SAOUHSC_00708 (Fructose specific permease, putative), Staphylococcus aureus

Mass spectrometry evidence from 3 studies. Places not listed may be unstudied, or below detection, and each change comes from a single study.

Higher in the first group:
ciprofloxacin-resistant vs ciprofloxacin-sensitive strain, both in TSB medium, in ciprofloxacin-resistant Staphylococcus aureus (strain NCTC 8325 background) vs ciprofloxacin-sensitive Staphylococcus aureus (strain NCTC 8325 background): 2.6x (n=3)
TiO2 nanotube surface vs plain 3D-printed titanium surface, in Staphylococcus aureus NCTC 8325 bacteria adhered to 3D-printed Ti-6Al-4V ELI surfaces for 8 h: 2.1x (n=3)

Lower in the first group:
A549 cell infection environment vs TSB medium, in ciprofloxacin-sensitive Staphylococcus aureus (strain NCTC 8325 background): 1.8x (n=3)

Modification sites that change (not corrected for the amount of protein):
S121 phosphorylation (Q2G239): acidic pH 5.5 vs pH 7.4, wild type, in Staphylococcus aureus NCTC 8325 cells: 1.8x lower (n=4)
S219 phosphorylation (Q2G239): stp deletion vs wild type, in Staphylococcus aureus cultures exposed to acidic DMEM: 2.1x lower (n=4)
S53 phosphorylation (Q2G239): acidic pH 5.5 vs pH 7.4, wild type, in Staphylococcus aureus NCTC 8325 cells: 2.2x lower (n=4)
S55 phosphorylation (Q2G239): acidic pH 5.5 vs pH 7.4, wild type, in Staphylococcus aureus NCTC 8325 cells: 2.5x lower (n=4)
S647 phosphorylation (Q2G239): stp deletion vs wild type, both at pH 5.5, in Staphylococcus aureus NCTC 8325 cells: 2.3x higher (n=4)
S75 phosphorylation (Q2G239): acidic pH 5.5 vs pH 7.4, wild type, in Staphylococcus aureus NCTC 8325 cells: 2.6x lower (n=4)